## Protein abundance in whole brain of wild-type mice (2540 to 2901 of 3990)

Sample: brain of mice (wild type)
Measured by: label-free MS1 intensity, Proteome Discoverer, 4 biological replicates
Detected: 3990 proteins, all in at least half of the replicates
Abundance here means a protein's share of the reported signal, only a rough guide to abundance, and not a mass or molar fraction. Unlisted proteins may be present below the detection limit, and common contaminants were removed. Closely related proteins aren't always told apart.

rank,symbol,name,abundance (ppm),seen in
2540,Raly,RNA-binding protein Raly,15,4/4
2541,Prph,Peripherin,15,4/4
2542,Lman2,Vesicular integral-membrane protein VIP36,15,4/4
2543,Ybx1,Y-box-binding protein 1,15,4/4
2544,Fga,Fibrinogen alpha chain,15,4/4
2545,Luzp1,Leucine zipper protein 1,15,4/4
2546,Ap1s1,AP-1 complex subunit sigma-1A,15,4/4
2547,Sgsm1,Small G protein signaling modulator 1,15,4/4
2548,Scn9a,Sodium channel protein type 9 subunit alpha,15,4/4
2549,Ric8a,Chaperone Ric-8A,15,4/4
2550,Bola1,BolA-like protein 1,15,4/4
2551,Cbx1,Chromobox protein homolog 1,15,4/4
2552,Sorl1,Sortilin-related receptor,15,4/4
2553,Stk38l,Serine/threonine-protein kinase 38-like,15,4/4
2554,Vps33a,Vacuolar protein sorting-associated protein 33A,15,4/4
2555,Adprs,ADP-ribosylhydrolase ARH3,15,4/4
2556,Sltm,SAFB-like transcription modulator,15,4/4
2557,Ppp1r14a,Protein phosphatase 1 regulatory subunit 14A,15,4/4
2558,Kcnc3,Voltage-gated potassium channel KCNC3,15,4/4
2559,Tacc1,Transforming acidic coiled-coil-containing protein 1,15,4/4
2560,Katnal1,Katanin p60 ATPase-containing subunit A-like 1,15,4/4
2561,Pds5b,Sister chromatid cohesion protein PDS5 homolog B,15,4/4
2562,Map7d2,MAP7 domain-containing protein 2,15,4/4
2563,Uqcc1,Ubiquinol-cytochrome c reductase complex assembly factor 1,15,4/4
2564,Cbs,Cystathionine beta-synthase,15,4/4
2565,Slc1a1,Excitatory amino acid transporter 3,15,4/4
2566,Prp4k,Serine/threonine-protein kinase PRP4 homolog,15,4/4
2567,Tmem263,Transmembrane protein 263,15,4/4
2568,Acad8,"Isobutyryl-CoA dehydrogenase, mitochondrial",15,4/4
2569,Mtmr1,Phosphatidylinositol-3-phosphate phosphatase MTMR1,14,4/4
2570,Gtf2i,General transcription factor II-I,14,4/4
2571,Purg,Purine-rich element-binding protein gamma,14,4/4
2572,Tmem35a,Novel acetylcholine receptor chaperone,14,4/4
2573,Rasa3,Ras GTPase-activating protein 3,14,4/4
2574,Cdh11,Cadherin-11,14,4/4
2575,Epn2,Epsin-2,14,4/4
2576,Sarm1,NAD(+) hydrolase SARM1,14,4/4
2577,Sdc4,Syndecan-4,14,4/4
2578,Eif6,Eukaryotic translation initiation factor 6,14,4/4
2579,Flnb,Filamin-B,14,4/4
2580,Agpat5,1-acyl-sn-glycerol-3-phosphate acyltransferase epsilon,14,4/4
2581,Ube4b,Ubiquitin conjugation factor E4 B,14,4/4
2582,Ppm1b,Protein phosphatase 1B,14,4/4
2583,Myl9,Myosin regulatory light polypeptide 9,14,4/4
2584,Appl2,DCC-interacting protein 13-beta,14,4/4
2585,Timm10,Mitochondrial import inner membrane translocase subunit Tim10,14,4/4
2586,Gorasp2,Golgi reassembly-stacking protein 2,14,4/4
2587,Serinc1,Serine incorporator 1,14,4/4
2588,Tm9sf3,Transmembrane 9 superfamily member 3,14,4/4
2589,Eef1e1,Eukaryotic translation elongation factor 1 epsilon-1,14,4/4
2590,Brcc3,Lys-63-specific deubiquitinase BRCC36,14,4/4
2591,Tsr2,Pre-rRNA-processing protein TSR2 homolog,14,4/4
2592,Chtop,Chromatin target of PRMT1 protein,14,4/4
2593,Elavl3,ELAV-like protein 3,14,4/4
2594,Tars3,"Threonine--tRNA ligase 2, cytoplasmic",14,4/4
2595,Tmem9b,Transmembrane protein 9B,14,4/4
2596,Lmbrd2,G-protein coupled receptor-associated protein LMBRD2,14,4/4
2597,Rpl28,Large ribosomal subunit protein eL28,14,4/4
2598,Sh3bgrl2,SH3 domain-binding glutamic acid-rich-like protein 2,14,4/4
2599,Sqstm1,Sequestosome-1,14,4/4
2600,Vps18,Vacuolar protein sorting-associated protein 18 homolog,14,4/4
2601,Fxr2,RNA-binding protein FXR2,14,4/4
2602,Uba1y,Ubiquitin-like modifier-activating enzyme 1 Y,14,4/4
2603,Cnpy3,Protein canopy homolog 3,14,4/4
2604,Ttll12,Tubulin--tyrosine ligase-like protein 12,14,4/4
2605,Atat1,Alpha-tubulin N-acetyltransferase 1,14,4/4
2606,Zwint,Outer kinetochore KNL1 complex subunit ZWINT,14,4/4
2607,Cstf2,Cleavage stimulation factor subunit 2,14,4/4
2608,Coil,Coilin,14,4/4
2609,Pdpk1,3-phosphoinositide-dependent protein kinase 1,14,4/4
2610,Nudt16,U8 snoRNA-decapping enzyme,14,4/4
2611,Rbm25,RNA-binding protein 25,14,4/4
2612,Kcnj10,ATP-sensitive inward rectifier potassium channel 10,14,4/4
2613,Taco1,Translational activator of cytochrome c oxidase 1,14,4/4
2614,Nudcd1,NudC domain-containing protein 1,14,4/4
2615,Igbp1,Immunoglobulin-binding protein 1,14,4/4
2616,Arhgef12,Rho guanine nucleotide exchange factor 12,14,4/4
2617,Lsm3,U6 snRNA-associated Sm-like protein LSm3,14,4/4
2618,Txndc12,Thioredoxin domain-containing protein 12,14,4/4
2619,Emc2,ER membrane protein complex subunit 2,14,4/4
2620,Ralgapa1,Ral GTPase-activating protein subunit alpha-1,14,4/4
2621,Gstk1,Glutathione S-transferase kappa 1,14,4/4
2622,Htatsf1,17S U2 SnRNP complex component HTATSF1,14,4/4
2623,Cmbl,Carboxymethylenebutenolidase homolog,14,4/4
2624,Mrps9,Small ribosomal subunit protein uS9m,13,4/4
2625,Prrc2a,Protein PRRC2A,13,4/4
2626,Lamtor5,Ragulator complex protein LAMTOR5,13,4/4
2627,F3,Tissue factor,13,4/4
2628,Plch2,"1-phosphatidylinositol 4,5-bisphosphate phosphodiesterase eta-2",13,4/4
2629,Mug1,Murinoglobulin-1,13,4/4
2630,Bcam,Basal cell adhesion molecule,13,4/4
2631,Ankfy1,Rabankyrin-5,13,4/4
2632,Top2b,DNA topoisomerase 2-beta,13,4/4
2633,Mtss2,Protein MTSS 2,13,4/4
2634,Hebp1,Heme-binding protein 1,13,4/4
2635,Nme3,Nucleoside diphosphate kinase 3,13,4/4
2636,Celf1,CUGBP Elav-like family member 1,13,4/4
2637,Emb,Embigin,13,4/4
2638,Ptpn23,Tyrosine-protein phosphatase non-receptor type 23,13,4/4
2639,Eml4,Echinoderm microtubule-associated protein-like 4,13,4/4
2640,Chmp6,Charged multivesicular body protein 6,13,4/4
2641,Dgke,Diacylglycerol kinase epsilon,13,4/4
2642,Dennd10,DENN domain-containing protein 10,13,4/4
2643,Pon2,Serum paraoxonase/arylesterase 2,13,4/4
2644,Pmpcb,Mitochondrial-processing peptidase subunit beta,13,4/4
2645,Ncln,BOS complex subunit NCLN,13,4/4
2646,Mcam,Cell surface glycoprotein MUC18,13,4/4
2647,Kpna1,Importin subunit alpha-5,13,4/4
2648,Hcfc1,Host cell factor 1,13,4/4
2649,Znrd2,Protein ZNRD2,13,4/4
2650,Lysmd2,LysM and putative peptidoglycan-binding domain-containing protein 2,13,4/4
2651,Palmd,Palmdelphin,13,4/4
2652,F8a1,40-kDa huntingtin-associated protein,13,4/4
2653,Get4,Golgi to ER traffic protein 4 homolog,13,4/4
2654,Cops7b,COP9 signalosome complex subunit 7b,13,4/4
2655,Ccz1,Vacuolar fusion protein CCZ1 homolog,13,4/4
2656,Ocrl,Inositol polyphosphate 5-phosphatase OCRL,13,4/4
2657,Tsc2,Tuberin,13,4/4
2658,Acox1,Peroxisomal acyl-coenzyme A oxidase 1,13,4/4
2659,Tdrkh,Tudor and KH domain-containing protein,13,4/4
2660,Bcar1,Breast cancer anti-estrogen resistance protein 1,13,4/4
2661,Dab2ip,Disabled homolog 2-interacting protein,13,4/4
2662,Iglon5,IgLON family member 5,13,4/4
2663,Col4a2,Collagen alpha-2(IV) chain,13,4/4
2664,Prps2,Ribose-phosphate pyrophosphokinase 2,13,4/4
2665,Akr1e2,"1,5-anhydro-D-fructose reductase",13,4/4
2666,Drg1,Developmentally-regulated GTP-binding protein 1,13,4/4
2667,Stim1,Stromal interaction molecule 1,13,4/4
2668,Eif3k,Eukaryotic translation initiation factor 3 subunit K,13,4/4
2669,Ttyh3,Protein tweety homolog 3,13,4/4
2670,Gpr37,Prosaposin receptor GPR37,13,4/4
2671,Ralgapb,Ral GTPase-activating protein subunit beta,13,4/4
2672,Rexo2,"Oligoribonuclease, mitochondrial",13,4/4
2673,Chga,Chromogranin-A,13,4/4
2674,Fbl,rRNA 2'-O-methyltransferase fibrillarin,13,4/4
2675,Chmp2a,Charged multivesicular body protein 2a,13,4/4
2676,Ppp6c,Serine/threonine-protein phosphatase 6 catalytic subunit,13,4/4
2677,Uqcc2,Ubiquinol-cytochrome c reductase complex assembly factor 2,13,4/4
2678,Gbe1,"1,4-alpha-glucan-branching enzyme",13,4/4
2679,Zer1,Protein zer-1 homolog,13,4/4
2680,Cstb,Cystatin-B,13,4/4
2681,Usp24,Ubiquitin carboxyl-terminal hydrolase 24,13,4/4
2682,Hddc2,5'-deoxynucleotidase HDDC2,13,4/4
2683,Fmn2,Formin-2,13,4/4
2684,Neo1,Neogenin,13,4/4
2685,Hap1,Huntingtin-associated protein 1,13,4/4
2686,Wnk1,Serine/threonine-protein kinase WNK1,13,4/4
2687,Ggps1,Geranylgeranyl pyrophosphate synthase,13,4/4
2688,Tesc,Calcineurin B homologous protein 3,13,4/4
2689,Smarce1,SWI/SNF-related matrix-associated actin-dependent regulator of chromatin subfamily E member 1,13,4/4
2690,Stx8,Syntaxin-8,13,4/4
2691,Lman1,Protein ERGIC-53,13,4/4
2692,Cfap418,Cilia- and flagella-associated protein 418,12,4/4
2693,Rab11fip2,Rab11 family-interacting protein 2,12,4/4
2694,Rabgef1,Rab5 GDP/GTP exchange factor,12,4/4
2695,Ephx2,Bifunctional epoxide hydrolase 2,12,4/4
2696,Acy1,Aminoacylase-1,12,4/4
2697,Nit2,Omega-amidase NIT2,12,4/4
2698,Vps33b,Vacuolar protein sorting-associated protein 33B,12,4/4
2699,Fbxo22,F-box only protein 22,12,4/4
2700,Gmppb,Mannose-1-phosphate guanylyltransferase catalytic subunit beta,12,4/4
2701,Atg7,Ubiquitin-like modifier-activating enzyme ATG7,12,4/4
2702,Tmem33,Transmembrane protein 33,12,4/4
2703,Bpgm,Bisphosphoglycerate mutase,12,4/4
2704,Ptrh2,"Peptidyl-tRNA hydrolase 2, mitochondrial",12,4/4
2705,Lgi2,Leucine-rich repeat LGI family member 2,12,4/4
2706,Sirt5,"NAD-dependent protein deacylase sirtuin-5, mitochondrial",12,4/4
2707,Ndufaf2,NADH dehydrogenase [ubiquinone] 1 alpha subcomplex assembly factor 2,12,4/4
2708,Ppp6r1,Serine/threonine-protein phosphatase 6 regulatory subunit 1,12,4/4
2709,Eps8l2,Epidermal growth factor receptor kinase substrate 8-like protein 2,12,4/4
2710,Mrps23,Small ribosomal subunit protein mS23,12,4/4
2711,Rps6ka5,Ribosomal protein S6 kinase alpha-5,12,4/4
2712,Svop,Synaptic vesicle 2-related protein,12,4/4
2713,Armt1,Damage-control phosphatase ARMT1,12,4/4
2714,Mindy1,Ubiquitin carboxyl-terminal hydrolase MINDY-1,12,4/4
2715,Slc25a20,Mitochondrial carnitine/acylcarnitine carrier protein,12,4/4
2716,Nit1,Deaminated glutathione amidase,12,4/4
2717,Reep1,Receptor expression-enhancing protein 1,12,4/4
2718,Vamp4,Vesicle-associated membrane protein 4,12,4/4
2719,Cpox,"Oxygen-dependent coproporphyrinogen-III oxidase, mitochondrial",12,4/4
2720,Anxa11,Annexin A11,12,4/4
2721,Mycbp,c-Myc-binding protein,12,4/4
2722,Smc1a,Structural maintenance of chromosomes protein 1A,12,4/4
2723,Cacnb3,Voltage-dependent L-type calcium channel subunit beta-3,12,4/4
2724,Ildr2,Immunoglobulin-like domain-containing receptor 2,12,4/4
2725,Ap1s2,AP-1 complex subunit sigma-2,12,4/4
2726,Prkaa1,5'-AMP-activated protein kinase catalytic subunit alpha-1,12,4/4
2727,Dcaf7,DDB1- and CUL4-associated factor 7,12,4/4
2728,Coasy,Bifunctional coenzyme A synthase,12,4/4
2729,Rab24,Ras-related protein Rab-24,12,4/4
2730,Tsc1,Hamartin,12,4/4
2731,Wdr11,WD repeat-containing protein 11,12,4/4
2732,Rasgrp2,RAS guanyl-releasing protein 2,12,4/4
2733,Ccdc88a,Girdin,12,4/4
2734,Slc4a8,Electroneutral sodium bicarbonate exchanger 1,12,4/4
2735,Rpl22l1,Ribosomal protein eL22-like 1,12,4/4
2736,Ehbp1,EH domain-binding protein 1,12,4/4
2737,Tanc2,Protein TANC2,12,4/4
2738,Ssbp1,"Single-stranded DNA-binding protein, mitochondrial",12,4/4
2739,Arpp21,cAMP-regulated phosphoprotein 21,12,4/4
2740,Plxnb2,Plexin-B2,12,4/4
2741,Atl3,Atlastin-3,12,4/4
2742,Akr1b8,Aldose reductase-related protein 2,12,4/4
2743,Parva,Alpha-parvin,12,4/4
2744,Skic8,Superkiller complex protein 8,12,4/4
2745,Kcnc1,Voltage-gated potassium channel KCNC1,12,4/4
2746,Vmp1,Vacuole membrane protein 1,12,4/4
2747,Slc7a8,Large neutral amino acids transporter small subunit 2,12,4/4
2748,Cdh10,Cadherin-10,12,4/4
2749,Acin1,Apoptotic chromatin condensation inducer in the nucleus,12,4/4
2750,Mmab,Corrinoid adenosyltransferase MMAB,12,4/4
2751,Fam114a2,Protein FAM114A2,12,4/4
2752,Fundc1,FUN14 domain-containing protein 1,12,4/4
2753,Ift22,Intraflagellar transport protein 22 homolog,12,4/4
2754,Rpl35a,Large ribosomal subunit protein eL33,11,4/4
2755,Nubpl,Iron-sulfur cluster transfer protein NUBPL,11,4/4
2756,Mtfp1,Mitochondrial fission process protein 1,11,4/4
2757,Anp32b,Acidic leucine-rich nuclear phosphoprotein 32 family member B,11,4/4
2758,Ctnnbl1,Beta-catenin-like protein 1,11,4/4
2759,Nucks1,Nuclear ubiquitous casein and cyclin-dependent kinase substrate 1,11,4/4
2760,Itfg1,T-cell immunomodulatory protein,11,4/4
2761,Hopx,Homeodomain-only protein,11,4/4
2762,Myh1,Myosin-1,11,4/4
2763,Tmem126a,Transmembrane protein 126A,11,4/4
2764,Hdac2,Histone deacetylase 2,11,4/4
2765,Esyt2,Extended synaptotagmin-2,11,4/4
2766,Spock2,Testican-2,11,4/4
2767,Macrod1,ADP-ribose glycohydrolase MACROD1,11,4/4
2768,Ctsa,Lysosomal protective protein,11,4/4
2769,Ssr4,Translocon-associated protein subunit delta,11,4/4
2770,Vti1a,Vesicle transport through interaction with t-SNAREs homolog 1A,11,4/4
2771,L2hgdh,"L-2-hydroxyglutarate dehydrogenase, mitochondrial",11,4/4
2772,Rcn1,Reticulocalbin-1,11,4/4
2773,Mydgf,Myeloid-derived growth factor,11,4/4
2774,Lamp5,Lysosome-associated membrane glycoprotein 5,11,4/4
2775,Slc27a1,Long-chain fatty acid transport protein 1,11,4/4
2776,Ndufaf3,NADH dehydrogenase [ubiquinone] 1 alpha subcomplex assembly factor 3,11,4/4
2777,Dazap1,DAZ-associated protein 1,11,4/4
2778,Snrk,SNF-related serine/threonine-protein kinase,11,4/4
2779,Kng1,Kininogen-1,11,4/4
2780,Thtpa,Thiamine-triphosphatase,11,4/4
2781,Dgkq,Diacylglycerol kinase theta,11,4/4
2782,Rcc1,Regulator of chromosome condensation,11,4/4
2783,Higd1a,"HIG1 domain family member 1A, mitochondrial",11,4/4
2784,Pnn,Pinin,11,4/4
2785,Cbln1,Cerebellin-1,11,4/4
2786,Dpy30,Protein dpy-30 homolog,11,4/4
2787,Cacna1b,Voltage-dependent N-type calcium channel subunit alpha-1B,11,4/4
2788,Atg4b,Cysteine protease ATG4B,11,4/4
2789,Btf3,Transcription factor BTF3,11,4/4
2790,Pja2,E3 ubiquitin-protein ligase Praja-2,11,4/4
2791,Ube2i,SUMO-conjugating enzyme UBC9,11,4/4
2792,Cdk14,Cyclin-dependent kinase 14,11,4/4
2793,Kcnd2,A-type voltage-gated potassium channel KCND2,11,4/4
2794,Copz1,Coatomer subunit zeta-1,11,4/4
2795,Nenf,Neudesin,11,4/4
2796,Chchd2,Coiled-coil-helix-coiled-coil-helix domain-containing protein 2,11,4/4
2797,Cdk18,Cyclin-dependent kinase 18,11,4/4
2798,Ctbp2,C-terminal-binding protein 2,11,4/4
2799,Gatm,"Glycine amidinotransferase, mitochondrial",11,4/4
2800,Cdkl5,Cyclin-dependent kinase-like 5,11,4/4
2801,Rnps1,RNA-binding protein with serine-rich domain 1,11,4/4
2802,Pcsk2,Neuroendocrine convertase 2,11,4/4
2803,Metap1,Methionine aminopeptidase 1,11,4/4
2804,Evl,Ena/VASP-like protein,11,4/4
2805,Gba2,Non-lysosomal glucosylceramidase,11,4/4
2806,Srprb,Signal recognition particle receptor subunit beta,11,4/4
2807,Nmt2,Glycylpeptide N-tetradecanoyltransferase 2,11,4/4
2808,Crtac1,Cartilage acidic protein 1,11,4/4
2809,Prune2,Protein prune homolog 2,11,4/4
2810,Myadm,Myeloid-associated differentiation marker,11,4/4
2811,Apool,MICOS complex subunit Mic27,11,4/4
2812,Tbce,Tubulin-specific chaperone E,11,4/4
2813,Rab33a,Ras-related protein Rab-33A,11,4/4
2814,Nipsnap3b,Protein NipSnap homolog 3B,11,4/4
2815,Hsd17b8,(3R)-3-hydroxyacyl-CoA dehydrogenase,11,4/4
2816,Dad1,Dolichyl-diphosphooligosaccharide--protein glycosyltransferase subunit DAD1,11,4/4
2817,Thrap3,Thyroid hormone receptor-associated protein 3,11,4/4
2818,Zc2hc1a,Zinc finger C2HC domain-containing protein 1A,11,4/4
2819,Bcl2l1,Bcl-2-like protein 1,11,4/4
2820,Thoc3,THO complex subunit 3,11,4/4
2821,Ankrd17,Ankyrin repeat domain-containing protein 17,10,4/4
2822,Fmr1,Fragile X messenger ribonucleoprotein 1,10,4/4
2823,Ppp1r11,E3 ubiquitin-protein ligase PPP1R11,10,4/4
2824,Ube3c,Ubiquitin-protein ligase E3C,10,4/4
2825,Chrm1,Muscarinic acetylcholine receptor M1,10,4/4
2826,Coq3,"Ubiquinone biosynthesis O-methyltransferase, mitochondrial",10,4/4
2827,Tbc1d10b,TBC1 domain family member 10B,10,4/4
2828,Esyt1,Extended synaptotagmin-1,10,4/4
2829,Adrm1,Proteasomal ubiquitin receptor ADRM1,10,4/4
2830,Bcap29,B-cell receptor-associated protein 29,10,4/4
2831,Aamdc,Mth938 domain-containing protein,10,4/4
2832,Tcp11l1,T-complex protein 11-like protein 1,10,4/4
2833,Cpt2,"Carnitine O-palmitoyltransferase 2, mitochondrial",10,4/4
2834,Mtres1,Mitochondrial transcription rescue factor 1,10,4/4
2835,Daam2,Disheveled-associated activator of morphogenesis 2,10,4/4
2836,Armc8,Armadillo repeat-containing protein 8,10,4/4
2837,Pcbp3,Poly(rC)-binding protein 3,10,4/4
2838,Mon2,Protein MON2 homolog,10,4/4
2839,Mettl26,Methyltransferase-like 26,10,4/4
2840,Gfer,FAD-linked sulfhydryl oxidase ALR,10,4/4
2841,Cdc42ep1,Cdc42 effector protein 1,10,4/4
2842,Cplx3,Complexin-3,10,4/4
2843,Crbn,Protein cereblon,10,4/4
2844,Fam98a,Protein FAM98A,10,4/4
2845,Mdp1,Magnesium-dependent phosphatase 1,10,4/4
2846,Rer1,Protein RER1,10,4/4
2847,Rragb,Ras-related GTP-binding protein B,10,4/4
2848,Nup155,Nuclear pore complex protein Nup155,10,4/4
2849,Snap23,Synaptosomal-associated protein 23,10,4/4
2850,Rimbp2,RIMS-binding protein 2,10,4/4
2851,Bckdha,"2-oxoisovalerate dehydrogenase subunit alpha, mitochondrial",10,4/4
2852,Nudt4,Diphosphoinositol polyphosphate phosphohydrolase 2,10,4/4
2853,Cd34,Hematopoietic progenitor cell antigen CD34,10,4/4
2854,Prkab2,5'-AMP-activated protein kinase subunit beta-2,10,4/4
2855,Slc4a7,Sodium bicarbonate cotransporter 3,10,4/4
2856,Fgb,Fibrinogen beta chain,10,4/4
2857,Cnnm1,Metal transporter CNNM1,10,4/4
2858,Cacng2,Voltage-dependent calcium channel gamma-2 subunit,10,4/4
2859,Myo5b,Unconventional myosin-Vb,10,4/4
2860,Acan,Aggrecan core protein,10,4/4
2861,Reps1,RalBP1-associated Eps domain-containing protein 1,10,4/4
2862,Stk11,Serine/threonine-protein kinase STK11,10,4/4
2863,Lhpp,Phospholysine phosphohistidine inorganic pyrophosphate phosphatase,10,4/4
2864,Serpina1b,Alpha-1-antitrypsin 1-2,10,4/4
2865,Serpina1e,Alpha-1-antitrypsin 1-5,10,2/4
2866,Slc4a3,Anion exchange protein 3,9.9,4/4
2867,Fgf1,Fibroblast growth factor 1,9.9,4/4
2868,Pgm2,Phosphopentomutase,9.9,4/4
2869,Srrt,Serrate RNA effector molecule homolog,9.9,4/4
2870,Poldip2,Polymerase delta-interacting protein 2,9.9,4/4
2871,Tbcel,Tubulin-specific chaperone cofactor E-like protein,9.9,4/4
2872,Ncbp1,Nuclear cap-binding protein subunit 1,9.9,4/4
2873,Ccdc93,Coiled-coil domain-containing protein 93,9.9,4/4
2874,Sarnp,SAP domain-containing ribonucleoprotein,9.9,4/4
2875,Lsm12,Protein LSM12,9.9,4/4
2876,Ago2,Protein argonaute-2,9.8,4/4
2877,Clvs2,Clavesin-2,9.8,4/4
2878,Sec23ip,SEC23-interacting protein,9.8,4/4
2879,Pomc,Pro-opiomelanocortin,9.8,2/4
2880,Ephb2,Ephrin type-B receptor 2,9.8,4/4
2881,Bcas3,BCAS3 microtubule associated cell migration factor,9.8,4/4
2882,Tnpo1,Transportin-1,9.8,4/4
2883,Atp2c1,Calcium-transporting ATPase type 2C member 1,9.8,4/4
2884,Tmed5,Transmembrane emp24 domain-containing protein 5,9.8,4/4
2885,Arih1,E3 ubiquitin-protein ligase ARIH1,9.8,4/4
2886,Clcn6,H(+)/Cl(-) exchange transporter 6,9.8,4/4
2887,Slc39a12,Zinc transporter ZIP12,9.8,4/4
2888,Nasp,Nuclear autoantigenic sperm protein,9.8,4/4
2889,Ddi2,Protein DDI1 homolog 2,9.7,4/4
2890,GOLGA7B,Golgin subfamily A member 7B,9.7,4/4
2891,Atg16l1,Autophagy-related protein 16-1,9.7,4/4
2892,Lrrfip2,Leucine-rich repeat flightless-interacting protein 2,9.7,4/4
2893,Sf3a2,Splicing factor 3A subunit 2,9.7,4/4
2894,Pdk1,"[Pyruvate dehydrogenase (acetyl-transferring)] kinase isozyme 1, mitochondrial",9.7,4/4
2895,Gopc,Golgi-associated PDZ and coiled-coil motif-containing protein,9.6,4/4
2896,Taok2,Serine/threonine-protein kinase TAO2,9.6,4/4
2897,Fry,Protein furry homolog,9.6,4/4
2898,Acsl4,Long-chain-fatty-acid--CoA ligase 4,9.6,4/4
2899,Lrrc4b,Leucine-rich repeat-containing protein 4B,9.6,4/4
2900,Tkfc,Triokinase/FMN cyclase,9.6,4/4
2901,Zmpste24,CAAX prenyl protease 1 homolog,9.6,4/4